Succinate-semialdehyde dehydrogenase, mitochondrial (ALDH5A1) in Homo sapiens [P51649] (entries 1 to 254 of 762)

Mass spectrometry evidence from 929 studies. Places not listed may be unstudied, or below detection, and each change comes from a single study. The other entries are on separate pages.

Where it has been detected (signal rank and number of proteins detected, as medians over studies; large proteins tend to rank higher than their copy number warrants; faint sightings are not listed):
* CA1 region of hippocampus — #150 of 5300 (1 study)
* entorhinal cortex — #160 of 4800 (1 study)
* dentate gyrus — #170 of 4900 (1 study)
* liver spheroids — #160 of 3700 (2 studies, 150 to 170)
* perirhinal cortex — #190 of 4900 (1 study)
* LGG275 astrocytoma cells — #210 of 5300 (1 study)
* hepatocytes — #170 of 3500 (7 studies, 110 to 440)
* hippocampal graft (Homo sapiens with Mus musculus) — #250 of 7600 (1 study)
* primary hepatocytes — #220 of 4900 (3 studies, 170 to 320)
* medulla oblongata — #180 of 2900 (1 study)
* dorsolateral prefrontal cortex — #190 of 2800 (1 study)
* kidney tubules — #260 of 5000 (1 study)
* cerebral cortex — #270 of 5500 (5 studies, 240 to 300)
* NCI-H929 cells — #350 of 8500 (1 study)
* kidney tubulointerstitium — #310 of 6800 (1 study)
* sensorimotor cortex — #220 of 3200 (1 study)
* liver — #270 of 4700 (21 studies, middle half 200 to 340)
* brain — #260 of 4300 (6 studies, 210 to 360)
* cerebellum — #260 of 3700 (5 studies, 180 to 410)
* middle temporal gyrus — #240 of 3200 (1 study)
* Purkinje cells — #250 of 3400 (1 study)
* hippocampus — #290 of 4100 (4 studies, 150 to 430)
* olfactory bulb — #270 of 3000 (2 studies, 180 to 360)
* frontal cortex — #290 of 3500 (6 studies, 110 to 360)
* cerebellar cortex — #190 of 1500 (1 study)
* temporal cortex — #340 of 4800 (2 studies, 250 to 440)
* occipital cortex — #310 of 3800 (1 study)
* differentiated neural progenitor cells — #400 of 5900 (1 study)
* left atrium — #390 of 5300 (1 study)
* substantia nigra — #310 of 3200 (4 studies, 220 to 350)
* amygdala — #230 of 1700 (1 study)
* temporal lobe — #350 of 3800 (1 study)
* hepatocyte spheroids — #330 of 3200 (3 studies, 89 to 540)
* motor cortex — #320 of 3000 (1 study)
* right atrium — #430 of 5200 (2 studies, 350 to 500)
* parietal cortex — #360 of 3700 (1 study)
* premotor cortex — #360 of 3700 (1 study)
* skin tumor — #480 of 6500 (1 study)
* MUTZ-3 cells — #390 of 4200 (1 study)
* brainstem — #390 of 4000 (1 study)
* chronic lymphocytic leukemia cells — #410 of 3800 (3 studies, 95 to 560)
* left ventricle — #470 of 5000 (5 studies, 260 to 690)
* pancreatic neuroendocrine neoplasm — #580 of 7000 (1 study)
* soleus muscle — #480 of 4700 (2 studies, 280 to 690)
* cortical organoids — #530 of 4900 (4 studies, 240 to 1200)
* OCI-Ly1 cells — #700 of 7900 (1 study)
* heart left ventricle — #440 of 3100 (5 studies, 240 to 1000)
* differentiated neurons — #450 of 3200 (1 study)
* occipital artery — #510 of 4200 (1 study)
* prefrontal cortex — #320 of 1600 (3 studies, 300 to 360)
* right ventricle myocardium — #420 of 2600 (1 study)
* high-grade glioma — #490 of 3500 (2 studies, 440 to 540)
* kidney cortex — #570 of 4600 (2 studies, 370 to 770)
* meninges — #430 of 2400 (1 study)
* trigeminal ganglion — #420 of 2300 (1 study)
* retina — #570 of 4100 (2 studies, 340 to 800)
* white matter — #420 of 2000 (6 studies, 300 to 610)
* cervical squamous cell carcinoma cells — #740 of 6300 (1 study)
* prostate tumor orthograft (Homo sapiens with Mus musculus) — #510 of 3000 (1 study)
* C3A cells — #570 of 3400 (1 study)
* interventricular septum — #710 of 5400 (1 study)
* MCF7 and T47D cells — #840 of 7400 (1 study)
* left ventricle myocardium — #510 of 2700 (3 studies, 400 to 550)
* liver microtissues — #370 of 1300 (1 study)
* glioblastoma cells — #820 of 6400 (5 studies, 460 to 5600)
* choroid plexus organoids — #810 of 6300 (1 study)
* iPSC-derived cortical neurons — #760 of 5500 (2 studies, 480 to 1000)
* H441 cells — #900 of 7600 (3 studies, 600 to 1700)
* myocardium — #560 of 2800 (1 study)
* skeletal muscle — #500 of 2100 (16 studies, middle half 440 to 700)
* Huh7 cells (Homo sapiens with MERS coronavirus) — #900 of 6900 (1 study)
* midbrain organoids — #730 of 4400 (2 studies, 640 to 810)
* skeletal muscle fibers — #510 of 2200 (7 studies, 180 to 750)
* iPSC-derived neural cells — #1000 of 8300 (1 study)
* iPSC-derived astrocytes — #920 of 6800 (4 studies, 330 to 4600)
* medulloblastoma tumor — #1000 of 8300 (1 study)
* iPSC-derived neuronal cells — #990 of 7600 (1 study)
* induced hepatocytes — #870 of 5900 (1 study)
* kidney — #600 of 2700 (10 studies, middle half 500 to 770)
* thyroid gland — #730 of 4000 (3 studies, 480 to 1100)
* HepG2 cells — #900 of 5800 (21 studies, middle half 640 to 1200)
* CD34+ hematopoietic stem/progenitor cells — #990 of 7000 (1 study)
* jejunal enterocytes — #940 of 6200 (1 study)
* cortical neurons — #570 of 2200 (1 study)
* B cells — #820 of 4400 (2 studies, 440 to 1200)
* brain parenchyma — #300 of 570 (1 study)
* KG-1 cells — #980 of 6000 (1 study)
* Merkel cell carcinoma xenograft tumor (Homo sapiens with Mus musculus) — #1300 of 11000 (1 study)
* imBMEP-A cells — #760 of 3500 (1 study)
* NALM-6 cells — #1200 of 8100 (1 study)
* SNU-C5 cells (Homo sapiens with Escherichia coli) — #1200 of 9100 (1 study)
* left atrial appendage — #620 of 2200 (1 study)
* iPSC-derived neurons — #1100 of 6900 (3 studies, 890 to 1600)
* muscle-tendon tissue — #730 of 3000 (1 study)
* pancreatic islets — #930 of 4700 (3 studies, 770 to 2000)
* iPSC-derived dopaminergic neurons — #1300 of 8800 (1 study)
* peripheral blood AML blasts — #1000 of 5500 (1 study)
* AML cells — #1100 of 5800 (4 studies, 780 to 2700)
* right atrial appendage — #870 of 3900 (1 study)
* valve interstitial cells — #1200 of 7600 (1 study)
* SNU-C5 cells — #1300 of 8000 (1 study)
* mammary xenograft tumor (Homo sapiens with Mus musculus) — #1300 of 8100 (1 study)
* temporal artery — #910 of 4200 (1 study)
* brain organoids (Homo sapiens with Oropouche virus) — #1000 of 5200 (1 study)
* VCaP cells — #1100 of 6300 (2 studies, 960 to 1300)
* T-ALL cells — #1300 of 7500 (1 study)
* glioblastoma tumor — #810 of 3100 (1 study)
* AML blasts — #1100 of 5800 (2 studies, 710 to 1500)
* iPSC-derived midbrain dopaminergic neurons — #1200 of 6800 (2 studies, 920 to 1500)
* Ishikawa cells — #1100 of 5400 (2 studies, 710 to 1400)
* peripheral blood leukemia cells — #1100 of 5600 (3 studies, 820 to 1700)
* HepaRG cells — #710 of 2200 (3 studies, 530 to 730)
* metastatic pancreatic ductal adenocarcinoma tumor — #1300 of 7000 (1 study)
* Ramos cells — #1100 of 5500 (4 studies, 710 to 1300)
* heart — #800 of 2800 (5 studies, 390 to 1200)
* acute myeloid leukemia cells — #1000 of 4300 (1 study)
* DAOY cells — #1300 of 7000 (1 study)
* Huh7 cells (Homo sapiens with SARS coronavirus) — #1200 of 6500 (1 study)
* cerebral organoids — #1200 of 5700 (8 studies, middle half 1000 to 1800)
* pancreas — #1000 of 4500 (5 studies, 680 to 1200)
* KMS-34 cells — #1100 of 4700 (1 study)
* type 1 skeletal muscle fibers — #680 of 1900 (1 study)
* liver metastasis — #1300 of 7000 (1 study)
* Caco-2 cells (Homo sapiens with Severe acute respiratory syndrome coronavirus 2) — #1100 of 5100 (4 studies, 990 to 1500)
* KCNR cells — #1500 of 8700 (1 study)
* NCI-H292 cells — #730 of 2000 (1 study)
* HepAD38 cells — #1100 of 4400 (1 study)
* spinal cord — #470 of 820 (1 study)
* MOLT-4 cells — #1200 of 5600 (2 studies)
* colorectal adenoma — #1200 of 5200 (2 studies)
* lung adenocarcinoma cells — #1400 of 7100 (2 studies, 1100 to 1700)
* KG-1a cells — #1300 of 6000 (1 study)
* exocrine pancreas — #1300 of 5800 (2 studies, 1000 to 1500)
* testis — #1300 of 5700 (1 study)
* Ewing sarcoma xenograft tumors (Homo sapiens with Mus musculus) — #1200 of 5600 (1 study)
* MCF7-TR cells — #610 of 1300 (1 study)
* Caco-2 cells — #1200 of 4900 (6 studies, 310 to 1900)
* jejunal mucosa — #1400 of 6400 (1 study)
* ovarian carcinoma — #1100 of 4400 (1 study)
* ovarian tumor — #1500 of 7300 (3 studies, 1400 to 2300)
* QBI-293 cells — #1500 of 7000 (1 study)
* medulloblastoma — #1500 of 7700 (2 studies, 1000 to 2100)
* TT cells — #1600 of 8100 (1 study)
* MM.1S cells — #1300 of 5600 (8 studies, middle half 930 to 2000)
* UPMD2 cells — #1000 of 3200 (1 study)
* endometrium — #1100 of 4000 (1 study)
* naive T cells — #1300 of 5400 (1 study)
* diffuse intrinsic pontine glioma cells — #920 of 2600 (1 study)
* craniopharyngioma — #1100 of 3600 (1 study)
* prostate — #1200 of 4700 (2 studies, 1200 to 1300)
* tumor — #1500 of 6200 (1 study)
* mobilized peripheral blood CD34+ cells — #1700 of 8300 (1 study)
* Kasumi-1 cells — #1200 of 4500 (3 studies, 940 to 1700)
* JeKo-1 cells — #1400 of 5500 (1 study)
* neurons — #1400 of 5800 (1 study)
* 293T cells (Homo sapiens with Severe acute respiratory syndrome coronavirus 2) — #1600 of 7600 (1 study)
* SW1463 cells — #1700 of 8600 (1 study)
* bile duct — #1300 of 4600 (1 study)
* T-REx-293 cells — #1600 of 7100 (2 studies, 1300 to 1800)
* tubulointerstitium — #680 of 1300 (1 study)
* Burkitt lymphoma tumor — #1300 of 4900 (1 study)
* PEO1 cells — #1500 of 6300 (1 study)
* CD4+CCR6+ T cells — #1300 of 5000 (1 study)
* RS4;11 cells — #1400 of 5800 (1 study)
* proximal tubular epithelial cells — #1500 of 6400 (1 study)
* Mast97 cells — #1800 of 8700 (1 study)
* KARPAS-45 cells — #1100 of 3400 (1 study)
* RC-K8 cells — #1700 of 7800 (1 study)
* MEG-01 cells — #1600 of 7300 (2 studies, 1400 to 1800)
* C-28/I2 cells — #1200 of 3800 (1 study)
* induced neurons — #1600 of 6700 (4 studies, 1100 to 5100)
* patient-derived tumoroids — #1600 of 6600 (1 study)
* prostate cancer cells — #1900 of 9600 (1 study)
* thymus — #1100 of 3100 (1 study)
* B-ALL cells — #860 of 1800 (1 study)
* peripheral blood mononuclear cells — #1600 of 6100 (4 studies, 210 to 2800)
* leukemic stem/progenitor cells — #1800 of 7800 (1 study)
* VL-17A cells — #1600 of 6100 (1 study)
* Huh7 cells (Homo sapiens with Severe acute respiratory syndrome coronavirus 2) — #1600 of 5900 (2 studies, 1300 to 1800)
* MAST109 cells — #1900 of 8700 (1 study)
* MCF-7 cells — #1400 of 4700 (29 studies, middle half 1000 to 2200)
* HEK293 cells — #1600 of 6000 (45 studies, middle half 1300 to 2000)
* MDA-MB-468 cells — #1600 of 5600 (5 studies, 1300 to 2900)
* iPSC-derived cardioids — #1400 of 4600 (1 study)
* HEK293 Flp-In cells — #1900 of 8400 (1 study)
* CD34+ bone marrow cells — #1300 of 4100 (1 study)
* lung airway cells — #810 of 1500 (1 study)
* retinal pigment epithelium — #1800 of 7100 (1 study)
* bladder cancer cell lines — #1500 of 4900 (1 study)
* adipose tissue mast cells — #1200 of 3000 (1 study)
* A549-hACE2 cells (Homo sapiens with Severe acute respiratory syndrome coronavirus 2) — #1800 of 6700 (1 study)
* HEK293T cells — #1600 of 5500 (39 studies, middle half 1500 to 2200)
* A549-hACE2 cells — #1800 of 6700 (1 study)
* stem cell-derived cardiomyocyte aggregates — #1400 of 4000 (1 study)
* 22Rv1 cells — #1600 of 5100 (8 studies, middle half 1200 to 1900)
* 293T cells — #1600 of 5400 (2 studies, 1500 to 1700)
* Jurkat cells — #1700 of 6200 (17 studies, middle half 1300 to 2300)
* thoracic aorta — #1800 of 6800 (1 study)
* colorectal tumor — #1600 of 5100 (4 studies, 1500 to 1900)
* adrenal gland — #1700 of 6300 (3 studies, 780 to 1800)
* BT12 cells — #1100 of 2400 (1 study)
* Calu-3 cells — #1900 of 7400 (2 studies, 1500 to 2300)
* subcutaneous adipose tissue — #1200 of 3100 (4 studies, 410 to 2100)
* monocyte-derived macrophages — #1600 of 5100 (2 studies, 1200 to 2000)
* colon goblet cells — #1800 of 6800 (1 study)
* lymphoma cell lines — #2100 of 9100 (1 study)
* type 2 skeletal muscle fibers — #970 of 1900 (1 study)
* lung tumor — #1700 of 5700 (4 studies, 840 to 2400)
* visceral adipose tissue — #1100 of 2300 (3 studies, 1000 to 1300)
* Ewing sarcoma cells — #1900 of 7300 (1 study)
* OVSAHO cells — #1600 of 5000 (1 study)
* rectal cancer — #1400 of 4000 (1 study)
* BT-20 cells — #1700 of 6000 (2 studies, 1700 to 1800)
* DLD-1 cells — #1800 of 6600 (5 studies, 1600 to 2500)
* ReN-derived astrocytes — #1100 of 2300 (1 study)
* urinary bladder — #1300 of 3100 (2 studies, 840 to 1700)
* GSC456 glioblastoma stem cells — #1900 of 7000 (1 study)
* mammary epithelial and breast cancer cell lines — #1500 of 4300 (1 study)
* Flp-In T-REx 293 cells — #2100 of 8300 (1 study)
* pancreatic tumor — #2100 of 8200 (2 studies, 1900 to 2300)
* MEL202 R625G-DEG cells — #2100 of 7900 (1 study)
* HL-60 cells — #1700 of 5500 (4 studies, 880 to 3300)
* K029A cells — #1900 of 6600 (1 study)
* exocrine pancreas parenchyma — #1800 of 5900 (1 study)
* MIA PaCa-2 cells — #1900 of 6500 (6 studies, 730 to 3200)
* thyroid — #1000 of 1900 (3 studies, 530 to 1100)
* KBM-7 cells — #2100 of 7500 (1 study)
* HBLAK cells — #1200 of 2400 (1 study)
* skin organoid epidermis — #2000 of 7100 (1 study)
* cardiac microtissue — #1400 of 3300 (1 study)
* naive B cells — #1400 of 3300 (2 studies, 1300 to 1500)
* telencephalic organoids — #1800 of 5900 (1 study)
* nasal epithelium ALI culture (Homo sapiens with Severe acute respiratory syndrome coronavirus 2) — #1600 of 4300 (1 study)
* nasal epithelium ALI culture — #1600 of 4300 (1 study)
* sperm — #1700 of 5000 (3 studies, 1500 to 3100)
* OCI-AML2 cells — #1800 of 5200 (2 studies, 1500 to 2000)
* esophagus — #1900 of 5900 (2 studies, 1800 to 2000)
* H1299 cells — #2100 of 7300 (3 studies, 1400 to 3700)
* colon — #1600 of 4300 (6 studies, 660 to 2000)
* ALL-SIL cells — #1400 of 3300 (1 study)
* colorectal cancer organoids — #1900 of 6200 (3 studies, 1200 to 2400)
* bone marrow plasma cells — #1700 of 4900 (2 studies, 1700 to 1800)
* KYSE-270 cells — #2300 of 8300 (1 study)
* gastric cancer cell lines — #2200 of 7500 (1 study)
* peripheral blood leukocytes — #1600 of 4100 (1 study)
* breast — #1900 of 5900 (3 studies, 1500 to 2300)
* OVCAR-3 cells — #2300 of 8700 (2 studies, 2000 to 2700)
* colon mucosa — #1500 of 3700 (4 studies, 1400 to 2200)
* double-positive cells — #1900 of 5800 (1 study)
* breast tumor — #1600 of 3900 (6 studies, 1400 to 1900)
* TEX cells — #2100 of 6800 (1 study)
* pancreatic cancer cells — #2000 of 5900 (2 studies, 1600 to 2300)
* 1411H cells — #1200 of 2100 (1 study)
* synovial membrane — #2100 of 7000 (1 study)